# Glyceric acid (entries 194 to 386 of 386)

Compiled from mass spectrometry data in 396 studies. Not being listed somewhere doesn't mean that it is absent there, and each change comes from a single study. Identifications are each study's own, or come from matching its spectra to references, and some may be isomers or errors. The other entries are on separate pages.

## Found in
cecum (Mus musculus with microbial community)	1 study
intestinal epithelial cells (Mus musculus)	1 study
heart ventricle (Mus musculus)	1 study
subcutaneous adipose tissue (Mus musculus)	1 study
spleen B cells (Mus musculus)	1 study
tumor-associated myeloid cells (Mus musculus)	1 study
eye organoids (Mus musculus)	1 study
choroid plexus (Mus musculus)	1 study
cultured kidney cells (Mus musculus)	1 study
colon contents (Mus musculus)	1 study
MEL cells (Mus musculus)	1 study
erythroid progenitor cells (Mus musculus)	1 study
small intestine (Mus musculus)	1 study
colon mucosa (Mus musculus)	1 study
extraocular muscle (Mus musculus)	1 study
bladder (Mus musculus)	1 study
tongue (Mus musculus)	1 study
pancreas (Mus musculus)	1 study
thymus (Mus musculus)	1 study
microglia (Mus musculus)	1 study
feces (Mus musculus with Limosilactobacillus reuteri)	1 study
bronchoalveolar lavage fluid (Mus musculus)	1 study
extensor digitorum longus muscle (Mus musculus)	1 study
soleus muscle (Mus musculus)	1 study
lung tumor-derived cell lines (Mus musculus)	1 study
MPNST cell lines (Mus musculus)	1 study
gastrocnemius muscle (Mus musculus)	1 study
3T3-L1 cells (Mus musculus)	1 study
CD4+ T cells (Mus musculus)	1 study
astrocytes (Mus musculus)	1 study
portal vein plasma (Mus musculus)	1 study
colon (Mus musculus)	1 study
edible part (Musa acuminata)	1 study
leaf (Nicotiana tabacum)	1 study
leaf (Nicotiana tabacum with Cucumber mosaic virus)	1 study
edible part (Ocimum basilicum)	1 study
leaf (Ocimum basilicum)	1 study
leaf (Oryza sativa)	1 study
caryopsis (Oryza sativa)	1 study
grain (Oryza sativa)	1 study
whole plant (Oryza sativa)	1 study
rumen fluid (Ovis aries)	1 study
leaf (Panicum maximum)	1 study
fruit (Phoenix dactylifera)	1 study
leaf (Populus tremula x Populus tremuloides)	1 study
cultured cells (Porphyromonas gingivalis)	1 study
fruit (Prunus armeniaca)	1 study
edible part (Prunus persica)	1 study
edible part (Pyrus communis)	1 study
acorn (Quercus ilex)	1 study
leaf (Quercus ilex)	1 study
root (Quercus ilex)	1 study
hypothalamus (Rattus norvegicus)	1 study
duodenum (Rattus norvegicus)	1 study
ileum (Rattus norvegicus)	1 study
brain (Rattus norvegicus)	1 study
amniotic fluid (Rattus norvegicus)	1 study
heart (Rattus norvegicus)	1 study
blood serum (Rattus norvegicus)	1 study
esophageal epithelium (Rattus norvegicus)	1 study
lung (Rattus norvegicus)	1 study
urine (Rattus norvegicus)	1 study
cerebrospinal fluid (Rattus norvegicus)	1 study
right atrium (Rattus norvegicus)	1 study
bone mesenchymal stem cells (Rattus norvegicus)	1 study
cultured cells (Salmonella enterica)	1 study
cultured cells (Salmonella enterica subsp. enterica serovar Typhimurium)	1 study
adult female worms (Schistosoma mansoni)	1 study
ovary (Solanum lycopersicum)	1 study
seed (Solanum lycopersicum with Solanum pimpinellifolium)	1 study
edible part (Solanum lycopersicum)	1 study
fruit (Solanum lycopersicum)	1 study
edible part (Solanum tuberosum)	1 study
blood plasma (Sorex araneus)	1 study
edible part (Spinacia oleracea)	1 study
cultured cells (Staphylococcus aureus)	1 study
cultured cells (Streptococcus gordonii)	1 study
cultured cells (Streptococcus mutans)	1 study
cultured cells (Streptococcus oralis)	1 study
feces (Sus scrofa)	1 study
liver (Sus scrofa)	1 study
cultured cells (Symbiodinium microadriaticum)	1 study
blood plasma (Tamiasciurus hudsonicus)	1 study
root (Thesium chinense)	1 study
haustorium (Thesium chinense)	1 study
cultured cells (Toxoplasma gondii)	1 study
flag leaf (Triticum aestivum)	1 study
cultured cells (Trypanosoma brucei brucei)	1 study
seed (Vigna unguiculata)	1 study
wine (Vitis vinifera)	1 study
endosperm (Zea mays)	1 study
leaf (Zea mays with Cochliobolus heterostrophus)	1 study
shoot (Zea mays)	1 study
edible part (Zea mays)	1 study
small intestine contents (microbial community with Mus musculus)	1 study
stromatolite mat (microbial community)	1 study
dental plaque (microbial community with Homo sapiens)	1 study
cecal microbiota (microbial community)	1 study
feces (microbial community with Canis lupus familiaris)	1 study
cultured cells (microbial community)	1 study

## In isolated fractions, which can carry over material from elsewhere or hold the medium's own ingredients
HL-1 cells, culture medium (Mus musculus)	2 studies
culture medium (Mus musculus)	2 studies
cultured cells, culture medium (Acinetobacter radioresistens)	1 study
leaf, apoplastic fluid (Arabidopsis thaliana)	1 study
cultured cells, culture medium (Escherichia coli)	1 study
breast milk, fat fraction (Homo sapiens)	1 study
breast milk, skim fraction (Homo sapiens)	1 study
cardiac fibroblasts, culture medium (Homo sapiens)	1 study
culture medium (Homo sapiens)	1 study
CAR-T cells, culture medium (Homo sapiens)	1 study
erythrocyte culture medium, culture medium (Homo sapiens)	1 study
erythrocyte culture medium, culture medium (Homo sapiens with Babesia divergens)	1 study
cultured cells, culture medium (Veillonella parvula)	1 study
reactor water, culture medium (microbial community)	1 study

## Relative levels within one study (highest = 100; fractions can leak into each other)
Quercus ilex: leaf 100, acorn 21, root 9
Mus musculus: olfactory bulb 100, cerebellum 80, hypothalamus 72, hippocampus 72, down to medulla 39

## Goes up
ascorbate vs no ascorbate (24 h), in unpaired adult female Schistosoma mansoni worms cultured in vitro: 2-fold (n=5)
severe vs moderate COVID-19, in blood plasma of adult humans: 1.5-fold (n=47)
diabetic vs healthy, both fasted, in serum of pet dogs: 2.2-fold (n=9)
mild COVID-19 vs SARS-CoV-2 negative, in serum of patients tested for SARS-CoV-2: 2.6-fold (n=17)
LPS priming and ATP stimulation vs untreated, in bone marrow-derived macrophages from mice, cultured with L929-conditioned medium: 9.8-fold (n=4)
JX06 vs no JX06, both LPS-primed and ATP-stimulated, in bone marrow-derived macrophages from mice, cultured with L929-conditioned medium: 1.7-fold (n=4)
cultivar Kasalath (indica) vs cultivar Nipponbare (japonica), in mature seeds (caryopses) of rice: 2.9-fold (n=4)
fiber-rich diet vs fiber-free diet, in cecal contents of specific-pathogen-free female BALB/c mice: 2.7-fold (n=4)
ridA knockout vs wild type, in Salmonella enterica serovar Typhimurium cells grown in M9 minimal medium: 2.2-fold (n=6)
ridA Rid2 Rid7 triple knockout vs wild type, in Salmonella enterica serovar Typhimurium cells grown in M9 minimal medium: 2.5-fold (n=6)
0.1% Kleenol 30 vs untreated, in cell-free culture broth of Acinetobacter johnsonii 2P08AA grown in 0.2x M9 medium with 25 µM Fe and ethanol: 40-fold (n=3)
0.1% Kleenol 30 vs untreated, in cell-free culture broth of Acinetobacter radioresistens 50v1 grown in 0.2x M9 medium with 25 µM Fe and ethanol: 8-fold (n=3)
4 h methionine removal vs 0 h (methionine-supplemented), in met6 knockout Saccharomyces cerevisiae CEN.PK cells: 2.1-fold (n=3)
15 h methionine removal vs 0 h (methionine-supplemented), in met6 knockout Saccharomyces cerevisiae CEN.PK cells: 2.1-fold (n=3)
37 °C vs 30 °C growth temperature, in co-culture of Lentilactobacillus kefiri and Lactobacillus kefiranofaciens cells grown in MRS medium: 1.7-fold (n=10)
0.15 mM MnCl2 vs untreated, in Bacillus subtilis sodA mutant cells grown in LB: 2.4-fold (n=3)
Babesia divergens infection vs uninfected, in culture supernatant of human A+ erythrocyte cultures: 1.7-fold (n=4)
Clostridia consortium colonization vs germ-free, in feces of germ-free C57BL/6 mice: 1.8-fold (n=4)
exclusive enteral nutrition diet vs omnivore diet, in stool of healthy adult volunteers: 1.8-fold (n=10)
age 24 months vs birth, in feces of infants and young children: 1.6-fold (n=40)
high-cellulose purified diet with 1.9% inulin vs low-fiber purified diet, both with anti-PD-1, in feces of female C57BL/6J mice bearing subcutaneous tumors: 2.3-fold (n=6)
high-cellulose purified diet with 8% inulin vs low-fiber purified diet, both with anti-PD-1, in feces of female C57BL/6J mice bearing subcutaneous tumors: 5.3-fold (n=6)
specific-pathogen-free microbiota vs germ-free, in feces of adult C57BL/6 mice: 1.6-fold (n=6)
24-month-old vs 3-month-old, in heart of female C57BL/6NCrl mice: 5-fold (n=7)
UQCRC1 knockout vs wild type, in human HEK293T cells: 2.4-fold (n=6)
100 nM folic acid for 8 days vs 2,000 nM folic acid, in human K562 cells: 1.7-fold (n=3)
GF109203X (5 µM, 6 days) vs vehicle, both in 100 nM folic acid, in human K562 cells: 1.8-fold (n=4)
old vs young mice, both injected with PBS, in kidney of male C57BL/6J mice: 2.1-fold (n=4)
green LED (510 nm) vs white fluorescent light, 1 day at 300 µmol/(m2 s), in third leaf of red leaf lettuce (cv. Banchu Red Fire) seedlings grown hydroponically: 1.6-fold (n=5)
green LED (524 nm) vs white fluorescent light, 1 day at 300 µmol/(m2 s), in third leaf of red leaf lettuce (cv. Banchu Red Fire) seedlings grown hydroponically: 2.6-fold (n=5)
drought for 12 days vs well-watered, wild type, in rosette leaves of 3-week-old Arabidopsis thaliana Col-0 (DR5 line) plants: 3.2-fold (n=5)
2.0% PEG6000 vs no PEG6000 in wild type, in leaves of in vitro cultured hybrid aspen T89 shoots: 3.5-fold (n=5)
2.0% PEG6000 vs no PEG6000 in AtGolS2 line 5, in leaves of in vitro cultured hybrid aspen T89 shoots: 2.8-fold (n=5)
germinated 24 h (30 °C, 6 h light, 110% water) vs soaked 5 h, in seeds of cowpea (Vigna unguiculata): 8.7-fold (n=3)
35 °C vs 25 °C germination, both dark and 80% water, in seeds of cowpea (Vigna unguiculata): 7.2-fold (n=3)
35 °C vs 25 °C germination, both 12 h light and 140% water, in seeds of cowpea (Vigna unguiculata): 1.6-fold (n=3)
late (24 h) vs early (12 h) imbibition at 25°C, in seeds of Lens culinaris cv. Anicia: 2-fold (n=3)
12 h vs 2 min after shift from high CO2 to ambient air, in shoots of 2-week-old Arabidopsis thaliana Col plants grown under high CO2: 4.6-fold (n=3)
24 h vs 2 min after shift from high CO2 to ambient air, in shoots of 2-week-old Arabidopsis thaliana Col plants grown under high CO2: 4-fold (n=3)
12 h vs 2 min after shift from high CO2 to ambient air, cytGLYK line, in shoots of 2-week-old Arabidopsis thaliana Col plants grown under high CO2: 8.4-fold (n=3)
24 h vs 2 min after shift from high CO2 to ambient air, cytGLYK line, in shoots of 2-week-old Arabidopsis thaliana Col plants grown under high CO2: 7.5-fold (n=3)
nitrogen deficiency vs nitrogen sufficient, both well watered, in shoots of Arabidopsis thaliana accession Col-0: 1.6-fold (n=6)
nitrogen deficiency vs nitrogen sufficient, both well watered, in shoots of Arabidopsis thaliana accession Bur-0: 2-fold (n=7)
combined drought and nitrogen deficiency vs well watered nitrogen sufficient, in shoots of Arabidopsis thaliana accession Bur-0: 1.6-fold (n=7)
SCAP knockout vs wild type, anti-CD40 24 h, in splenic B cells isolated from mice: 1.7-fold (n=4)
radiation plus nanoparticle therapy vs radiation alone, in Gr1-positive tumor-associated myeloid cells isolated by magnetic beads from brain tumors of glioma-bearing mice: 2.1-fold (n=3)

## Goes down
day 7 of differentiation vs day 0, control siRNA, in mouse 3T3-L1 cells: 3.1-fold (n=3)
trauma patients vs healthy volunteers, in serum from adult volunteers vs serum from healthy adult volunteers: 1.8-fold (n=6)
Plasmodium falciparum malaria vs before infection, in serum of children: 1.6-fold (n=99)
bleomycin (1 week) vs saline, in bronchoalveolar lavage fluid of adult male C57BL/6 mice: 3.2-fold (n=6)
bleomycin (2 weeks) vs saline, in bronchoalveolar lavage fluid of adult male C57BL/6 mice: 2.6-fold (n=6)
bleomycin (4 weeks) vs saline, in bronchoalveolar lavage fluid of adult male C57BL/6 mice: 1.7-fold (n=6)
24 h after C. difficile challenge vs before challenge, in cecal content of cefoperazone-treated adult C57BL/6 mice: 2.2-fold (n=7)
30 h after C. difficile challenge vs before challenge, in cecal content of cefoperazone-treated adult C57BL/6 mice: 2.9-fold (n=7)
Clostridium sporogenes mono-colonization vs germ-free, in cecal contents of adult male Swiss Webster mice: 2.2-fold (n=4)
amoxicillin vs vehicle, in luminal contents of the colon of C57BL/6 mice: 2.4-fold (n=5)
0.15 mM MnCl2 vs untreated, in Bacillus subtilis mneP mneS mutant cells grown in LB: 2.7-fold (n=3)
0.15 mM MnCl2 vs untreated, in Bacillus subtilis yqgC sodA double mutant cells grown in LB: 3.1-fold (n=3)
yqgC sodA mutant vs wild type, both with 0.15 mM MnCl2, in Bacillus subtilis yqgC sodA double mutant cells grown in LB vs Bacillus subtilis CU1065 cells grown in LB: 5.6-fold (n=3)
0.15 mM MnCl2 for 60 min vs untreated, yqgC sodA deletion, in Bacillus subtilis CU1065 cells grown in LB: 2.2-fold (n=3)
amoxicillin vs vehicle, in luminal contents of the distal small intestine of C57BL/6 mice: 3.3-fold (n=6)
Crohn's disease vs healthy controls, in human feces: 1.5-fold (n=27)
high temperature vs control temperature, 7 days, in flag leaves of bread wheat cultivar Sonalika: 3.6-fold (n=6)
severe hyperglycemia (streptozotocin diabetes, standard insulin) vs non-diabetic control, in kidney cortex of male Sprague Dawley rats: 1.6-fold (n=12)
blue LED (470 nm) vs white fluorescent light, 1 day at 300 µmol/(m2 s), in third leaf of red leaf lettuce (cv. Banchu Red Fire) seedlings grown hydroponically: 2.6-fold (n=4)
38°C vs 28°C growth, mock-inoculated, in leaves of 14-day-old maize plants: 6-fold (n=5)
100 nM flg22 (8 h) vs mock, in Col-0 plants, in apoplastic wash fluid from leaves of Arabidopsis thaliana Col-0 plants: 1.9-fold (n=26)
radioresistant vs parental cells, in human MDA-MB-231 breast cancer cells: 2.8-fold (n=5)
25 min ischemia with 30 min reperfusion vs non-ischemic control, in right atrial tissue of ex vivo Langendorff-perfused rat hearts: 2.1-fold (n=3)
metformin treatment vs control, in urine of healthy adult men: 1.6-fold (n=20)
obesity vs normal weight, in urine of boys: 1.7-fold (n=15)
cows with metritis vs matched cows without metritis, on the day of metritis diagnosis, in uterine fluid of Holstein dairy cows: 1.9-fold (n=52)

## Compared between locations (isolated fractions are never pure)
leaf vs acorn, in Quercus ilex: 4.5-fold higher (n=3)
root vs leaf, in Quercus ilex: 7.4-fold lower (n=3)
4 cm root segment vs 2 cm root segment, in roots of wild-type Arabidopsis thaliana grown on ArtSoil for 3 weeks: 4.6-fold lower (n=3)
6 cm root segment vs 2 cm root segment, in roots of wild-type Arabidopsis thaliana grown on ArtSoil for 3 weeks: 7.3-fold lower (n=3)
tumor interstitial fluid vs plasma, in Mus musculus: 2.3-fold higher (n=14)